== HSPG2 – Heparan sulfate proteoglycan 2 in Chlorocebus sabaeus ==

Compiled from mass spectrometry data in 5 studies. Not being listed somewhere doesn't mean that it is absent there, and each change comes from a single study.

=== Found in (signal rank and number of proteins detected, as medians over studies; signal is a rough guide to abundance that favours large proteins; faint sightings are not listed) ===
- Vero E6 cells | #1000 of 5100 (2 studies, 560 to 1500)
- COS-7 cells | #1300 of 7900 (1 study)
- Vero E6 cells (Chlorocebus sabaeus with Severe acute respiratory syndrome coronavirus 2) | #1000 of 4300 (4 studies, 290 to 1600)

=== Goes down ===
- SARS-CoV-2 infection (24 h) vs mock, in Vero E6 African green monkey kidney cells: 1.8-fold (n=3)